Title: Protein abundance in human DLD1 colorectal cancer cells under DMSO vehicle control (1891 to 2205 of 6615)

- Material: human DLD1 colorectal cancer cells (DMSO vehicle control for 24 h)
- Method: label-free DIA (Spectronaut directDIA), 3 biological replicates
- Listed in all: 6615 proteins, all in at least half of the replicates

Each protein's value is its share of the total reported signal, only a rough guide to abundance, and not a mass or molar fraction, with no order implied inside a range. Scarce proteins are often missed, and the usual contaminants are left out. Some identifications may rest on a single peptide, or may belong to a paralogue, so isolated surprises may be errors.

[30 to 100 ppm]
FGGY_N domain-containing protein (A0A0B4J2A0); AP2-associated protein kinase 1 (AAK1); Alanyl-tRNA editing protein Aarsd1 (AARSD1); ATP-binding cassette sub-family F member 3 (ABCF3); Abl interactor 1 (ABI1); Cytoplasmic aconitate hydratase (ACO1); Acylphosphatase-2 (ACYP2); Acireductone dioxygenase (ADI1); Afadin (AFDN); Ferroptosis suppressor protein 1 (AIFM2); A-kinase anchor protein 9 (AKAP9); Aldehyde dehydrogenase family 16 member A1 (ALDH16A1); Succinate-semialdehyde dehydrogenase, mitochondrial (ALDH5A1); Dolichyl-phosphate beta-glucosyltransferase (ALG5).
Alpha-methylacyl-CoA racemase (AMACR); Anaphase-promoting complex subunit 7 (ANAPC7); Rabankyrin-5 (ANKFY1); Ankyrin repeat and KH domain-containing protein 1 (ANKHD1); AP-1 complex subunit mu-2 (AP1M2); DNA dC->dU-editing enzyme APOBEC-3B (APOBEC3B); Amphiregulin (AREG); ADP-ribosylation factor GTPase-activating protein 2 (ARFGAP2); Rho GTPase-activating protein 35 (ARHGAP35); Rho guanine nucleotide exchange factor 7 (ARHGEF7); ADP-ribosylation factor-like protein 3 (ARL3); Armadillo repeat-containing protein 6 (ARMC6); Actin-related protein 2/3 complex subunit 3 (ARPC3); Beta-arrestin-1 (ARRB1).
Outer mitochondrial transmembrane helix translocase (ATAD1); Atlastin-2 (ATL2); Calcium-transporting ATPase type 2C member 1 (ATP2C1); ATP synthase F(0) complex subunit k, mitochondrial (ATP5MK); BPTF-associated chromatin complex component 1 (BACC1); Large proline-rich protein BAG6 (BAG6); Bcl-2 homologous antagonist/killer (BAK1); Barrier-to-autointegration factor (BANF1); Breast cancer anti-estrogen resistance protein 1 (BCAR1); Uncharacterized protein C11orf98 (C11orf98); Caspase-6 (CASP6); Chromobox protein homolog 8 (CBX8); Coiled-coil domain-containing protein 22 (CCDC22); Coiled-coil domain-containing protein 6 (CCDC6).
Cyclin-K (CCNK); CD2-associated protein (CD2AP); CD44 antigen (CD44); Leukocyte surface antigen CD47 (CD47); CD81 antigen (CD81); CDK5 regulatory subunit-associated protein 3 (CDK5RAP3); Centrosomal protein of 131 kDa (CEP131); Cilia- and flagella-associated protein 43 (CFAP43); Coiled-coil-helix-coiled-coil-helix domain-containing protein 2 (CHCHD2); MICOS complex subunit MIC25 (CHCHD6); Charged multivesicular body protein 5 (CHMP5); CLIP-associating protein 1 (CLASP1); CLIP-associating protein 2 (CLASP2); CAP-Gly domain-containing linker protein 1 (CLIP1).
Contactin-associated protein-like 4 (CNTNAP4); Conserved oligomeric Golgi complex subunit 5 (COG5); COMM domain-containing protein 4 (COMMD4); Coatomer subunit epsilon (COPE); COP9 signalosome complex subunit 2 (COPS2); Cytochrome c oxidase assembly protein COX20, mitochondrial (COX20); Adapter molecule crk (CRK); Beta/gamma crystallin domain-containing protein 1 (CRYBG1); Beta-catenin-like protein 1 (CTNNBL1); CWF19-like protein 1 (CWF19L1); N(G),N(G)-dimethylarginine dimethylaminohydrolase 1 (DDAH1); ATP-dependent DNA helicase DDX31 (DDX31); Probable ATP-dependent RNA helicase DDX52 (DDX52); Putative DENN domain-containing protein 10 B (DENND10P1/DENND10).
DENN domain-containing protein 4C (DENND4C); Density-regulated protein (DENR); ATP-dependent DNA/RNA helicase DHX36 (DHX36); Disks large homolog 1 (DLG1); Distal membrane-arm assembly complex protein 1 (DMAC1); DnaJ homolog subfamily C member 13 (DNAJC13); Dr1-associated corepressor (DRAP1); Developmentally-regulated GTP-binding protein 2 (DRG2); 3-beta-hydroxysteroid-Delta(8),Delta(7)-isomerase (EBP); Enhancer of mRNA-decapping protein 3 (EDC3); Eukaryotic translation initiation factor 1 (EIF1); Eukaryotic translation initiation factor 2D (EIF2D); Elongator complex protein 3 (ELP3); ER membrane protein complex subunit 6 (EMC6).
Echinoderm microtubule-associated protein-like 4 (EML4); Epidermal growth factor receptor kinase substrate 8-like protein 3 (EPS8L3); Extended synaptotagmin-2 (ESYT2); Exosome complex component RRP45 (EXOSC9); Histone-lysine N-methyltransferase EZH2 (EZH2); FAS-associated factor 1 (FAF1); Acidic fibroblast growth factor intracellular-binding protein (FIBP); Peptidyl-prolyl cis-trans isomerase FKBP8 (FKBP8); Protein flightless-1 homolog (FLII); Flotillin (FLOT2); Protein FRA10AC1 (FRA10AC1); pre-rRNA 2'-O-ribose RNA methyltransferase FTSJ3 (FTSJ3); Plasma alpha-L-fucosidase (FUCA2); Cyclin-G-associated kinase (GAK).
PDZ domain-containing protein GIPC1 (GIPC1); ARF GTPase-activating protein GIT1 (GIT1); Alpha-galactosidase A (GLA); Cytokine-like nuclear factor N-PAC (GLYR1); Guanine nucleotide-binding protein subunit alpha-11 (GNA11); Bifunctional UDP-N-acetylglucosamine 2-epimerase/N-acetylmannosamine kinase (GNE); Guanine nucleotide-binding protein-like 1 (GNL1); Golgi phosphoprotein 3 (GOLPH3); Golgi reassembly-stacking protein 2 (GORASP2); COP9 signalosome complex subunit 1 (GPS1); Phospholipid hydroperoxide glutathione peroxidase GPX4 (GPX4); Transcription initiation factor IIB (GTF2B); General transcription factor IIF subunit 1 (GTF2F1); General transcription factor IIF subunit 2 (GTF2F2).
General transcription factor 3C polypeptide 5 (GTF3C5); Histone H1.0 (H1-0); Heme-binding protein 1 (HEBP1); Probable E3 ubiquitin-protein ligase HERC4 (HERC4); Beta-hexosaminidase subunit alpha (HEXA); Huntingtin-interacting protein 1-related protein (HIP1R); Non-histone chromosomal protein HMG-14 (HMGN1); Homer protein homolog 1 (HOMER1); 17S U2 SnRNP complex component HTATSF1 (HTATSF1); Huntingtin (HTT); 2-hydroxyacyl-CoA lyase 2 (ILVBL); Importin-11 (IPO11); Ras GTPase-activating-like protein IQGAP3 (IQGAP3); Integrin beta-5 (ITGB5).
BTB/POZ domain-containing protein KCTD9 (KCTD9); Kinesin-like protein KIF21A (KIF21A); Ladinin-1 (LAD1); Laminin subunit beta-3 (LAMB3); Lysosome-associated membrane glycoprotein 1 (LAMP1); Glutathione S-transferase LANCL1 (LANCL1); Leucine--tRNA ligase, cytoplasmic (LARS1); DNA ligase 1 (LIG1); DNA ligase 4 (LIG4); Protein lin-7 homolog C (LIN7C); Leucyl-cystinyl aminopeptidase (LNPEP); Leucine-rich repeat flightless-interacting protein 1 (LRRFIP1); Large subunit GTPase 1 homolog (LSG1); Protein LSM14 homolog A (LSM14A).
U6 snRNA-associated Sm-like protein LSm2 (LSM2); U6 snRNA-associated Sm-like protein LSm7 (LSM7); Acyl-protein thioesterase 2 (LYPLA2); Protein MEMO1 (MEMO1); Methionine aminopeptidase 2 (METAP2); tRNA (guanine-N(7)-)-methyltransferase (METTL1); Microfibrillar-associated protein 1 (MFAP1); MICOS complex subunit MIC10 (MICOS10); DNA-3-methyladenine glycosylase (MPG); Large ribosomal subunit protein uL11m (MRPL11); Large ribosomal subunit protein uL13m (MRPL13); Large ribosomal subunit protein uL14m (MRPL14); Large ribosomal subunit protein mL37 (MRPL37); Large ribosomal subunit protein mL39 (MRPL39).
Large ribosomal subunit protein mL48 (MRPL48); Small ribosomal subunit protein mS23 (MRPS23); Small ribosomal subunit protein mS26 (MRPS26); Small ribosomal subunit protein mS27 (MRPS27); Small ribosomal subunit protein bS1m (MRPS28); Small ribosomal subunit protein bS6m (MRPS6); Small ribosomal subunit protein uS7m (MRPS7); Small ribosomal subunit protein uS9m (MRPS9); RNA-binding protein Musashi homolog 2 (MSI2); ATP synthase F(0) complex subunit a (MT-ATP6); Metastasis-associated protein MTA1 (MTA1); Asparaginyl-tRNA synthetase (NARS2); NAD(P)H-hydrate epimerase (NAXE); Nuclear receptor coactivator 5 (NCOA5).
Nucleoporin NDC1 (NDC1); NADH dehydrogenase [ubiquinone] 1 alpha subcomplex subunit 8 (NDUFA8); NADH dehydrogenase [ubiquinone] 1 beta subcomplex subunit 11, mitochondrial (NDUFB11); NADH dehydrogenase [ubiquinone] iron-sulfur protein 2, mitochondrial (NDUFS2); H/ACA ribonucleoprotein complex subunit 2 (NHP2); 60S ribosome subunit biogenesis protein NIP7 homolog (NIP7); Protein NipSnap homolog 2 (NIPSNAP2); NACHT, LRR and PYD domains-containing protein 2 (NLRP2); RNA-binding protein NOB1 (NOB1); Nucleolar complex protein 3 homolog (NOC3L); Nucleolar complex protein 4 homolog (NOC4L); Polynucleotide 5'-hydroxyl-kinase NOL9 (NOL9); Nucleolar protein 16 (NOP16); Nucleolar protein 9 (NOP9).
Sterol-4-alpha-carboxylate 3-dehydrogenase, decarboxylating (NSDHL); NSFL1 cofactor p47 (NSFL1C); NudC domain-containing protein 2 (NUDCD2); Nuclear pore complex protein Nup160 (NUP160); Prolyl 4-hydroxylase subunit alpha-2 (P4HA2); 4'-phosphopantetheine phosphatase (PANK4); Protein mono-ADP-ribosyltransferase PARP4 (PARP4); Protein polybromo-1 (PBRM1); Pterin-4-alpha-carbinolamine dehydratase (PCBD1); Pre-mRNA cleavage complex 2 protein Pcf11 (PCF11); Choline-phosphate cytidylyltransferase A (PCYT1A); Programmed cell death protein 10 (PDCD10); Protein RRP5 homolog (PDCD11); Membrane-associated progesterone receptor component 1 (PGRMC1).
Peptidyl-prolyl cis-trans isomerase NIMA-interacting 4 (PIN4); Serine/threonine-protein kinase N2 (PKN2); Phospholipase A-2-activating protein (PLAA); Pleiotropic regulator 1 (PLRG1); RNA-binding protein PNO1 (PNO1); GDP-fucose protein O-fucosyltransferase 1 (POFUT1); DNA polymerase epsilon subunit 3 (POLE3); DNA-directed RNA polymerase III subunit RPC5 (POLR3E); Ribonucleases P/MRP protein subunit POP1 (POP1); Liprin-beta-1 (PPFIBP1); Protein phosphatase 1B (PPM1B); Protein phosphatase 1 regulatory subunit 21 (PPP1R21); Nuclear inhibitor of protein phosphatase 1 (PPP1R8); Serine/threonine-protein phosphatase 2A 56 kDa regulatory subunit delta isoform (PPP2R5D).
Serine/threonine-protein phosphatase 5 (PPP5C); Serine/threonine-protein phosphatase 6 catalytic subunit (PPP6C); cAMP-dependent protein kinase catalytic subunit beta (PRKACB); 5'-AMP-activated protein kinase subunit gamma-1 (PRKAG1); Protein kinase C iota type (PRKCI); U4/U6 small nuclear ribonucleoprotein Prp3 (PRPF3); Pre-mRNA-splicing factor 38A (PRPF38A); Phosphoribosyl pyrophosphate synthase-associated protein 2 (PRPSAP2); Protein PRRC2A (PRRC2A); Small ribosomal subunit protein mS39 (PTCD3); Receptor-type tyrosine-protein phosphatase F (PTPRF); Queuosine 5'-phosphate N-glycosylase/hydrolase (QNG1); DNA repair protein RAD50 (RAD50); Ran-binding protein 3 (RANBP3).
E3 ubiquitin-protein ligase RBX1 (RBX1); Reticulocalbin-2 (RCN2); Oligoribonuclease, mitochondrial (REXO2); GTP-binding protein Rheb (RHEB); Chaperone Ric-8A (RIC8A); Regulator of microtubule dynamics protein 1 (RMDN1); mRNA cap guanine-N(7) methyltransferase (RNMT); Large ribosomal subunit protein eL37 (RPL37); Ribosomal protein S6 kinase alpha-1 (RPS6KA1); Ribosomal protein S6 kinase alpha-3 (RPS6KA3); Ras suppressor protein 1 (RSU1); Reticulon-3 (RTN3); Sorting and assembly machinery component 50 homolog (SAMM50); Histone deacetylase complex subunit SAP18 (SAP18).
SAP30-binding protein (SAP30BP); Saccharopine dehydrogenase-like oxidoreductase (SCCPDH); Stearoyl-CoA desaturase (SCD); Sec1 family domain-containing protein 1 (SCFD1); N-terminal kinase-like protein (SCYL1); Protein SEC13 homolog (SEC13); Protein transport protein Sec24A (SEC24A); Nucleoporin SEH1 (SEH1L); Alpha-1-antitrypsin-related protein (SERPINA2); Splicing factor 3A subunit 2 (SF3A2); Neutral amino acid transporter A (SLC1A4); Adenosine 3'-phospho 5'-phosphosulfate transporter 1 (SLC35B2); Metal cation symporter ZIP14 (SLC39A14); Large neutral amino acids transporter small subunit 1 (SLC7A5).
STE20-like serine/threonine-protein kinase (SLK); Pre-mRNA-splicing factor SLU7 (SLU7); Stromal membrane-associated protein 1 (SMAP1); SWI/SNF-related matrix-associated actin-dependent regulator of chromatin subfamily E member 1 (SMARCE1); Vacuolar-sorting protein SNF8 (SNF8); Sorting nexin-6 (SNX6); Superoxide dismutase [Cu-Zn] (SOD1); Sortilin-related receptor (SORL1); SPRY domain-containing protein 4 (SPRYD4); Serine palmitoyltransferase 2 (SPTLC2); Squalene monooxygenase (SQLE); SRSF protein kinase 2 (SRPK2); Single-stranded DNA-binding protein, mitochondrial (SSBP1); Translocon-associated protein subunit gamma (SSR3).
Stromal interaction molecule 1 (STIM1); Transcription elongation factor SPT6 (SUPT6H); Switch-associated protein 70 (SWAP70); Antigen peptide transporter 1 (TAP1); Telomere length regulation protein TEL2 homolog (TELO2); Thrombospondin-1 (THBS1); Threonine synthase-like 1 (THNSL1); Thimet oligopeptidase (THOP1); Mitochondrial import inner membrane translocase subunit TIM50 (TIMM50); Triokinase/FMN cyclase (TKFC); Transmembrane protein 214 (TMEM214); Tensin-4 (TNS4); Toll-interacting protein (TOLLIP); Tripeptidyl-peptidase 1 (TPP1).
E3 ubiquitin-protein ligase TRIP12 (TRIP12); Pachytene checkpoint protein 2 homolog (TRIP13); Telomerase RNA component interacting RNase (TRIR); tRNA (adenine(58)-N(1))-methyltransferase non-catalytic subunit TRM6 (TRMT6); Transformation/transcription domain-associated protein (TRRAP); Tetraspanin-13 (TSPAN13); Thiosulfate:glutathione sulfurtransferase (TSTD1); Terminal uridylyltransferase 7 (TUT7); NEDD8-activating enzyme E1 catalytic subunit (UBA3); Ubiquitin-like modifier-activating enzyme 5 (UBA5); Ubiquitin-like protein 5 (UBL5); E3 ubiquitin-protein ligase UBR2 (UBR2); UBX domain-containing protein 1 (UBXN1); Ubiquitin carboxyl-terminal hydrolase isozyme L5 (UCHL5).
Uridine-cytidine kinase 2 (UCK2); Ufm1-specific protease 2 (UFSP2); Ubiquitin carboxyl-terminal hydrolase 22 (USP22); Ubiquitin carboxyl-terminal hydrolase 28 (USP28); Utrophin (UTRN); Vesicle-associated membrane protein 3 (VAMP3); Vesicle-associated membrane protein 8 (VAMP8); Vasodilator-stimulated phosphoprotein (VASP); Synaptic vesicle membrane protein VAT-1 homolog (VAT1); Vacuolar protein sorting-associated protein 18 homolog (VPS18); Vacuolar protein sorting-associated protein 28 homolog (VPS28); Vacuolar protein-sorting-associated protein 36 (VPS36); Vacuolar protein sorting-associated protein 4B (VPS4B); Serine/threonine-protein kinase VRK1 (VRK1).
von Willebrand factor A domain-containing protein 8 (VWA8); Putative WAS protein family homolog 3 (WASH3P/WASH2P); WD repeat and HMG-box DNA-binding protein 1 (WDHD1); WD repeat-containing protein 3 (WDR3); Xaa-Pro aminopeptidase 3 (XPNPEP3); Tyrosine-protein kinase Yes (YES1); DBIRD complex subunit ZNF326 (ZNF326).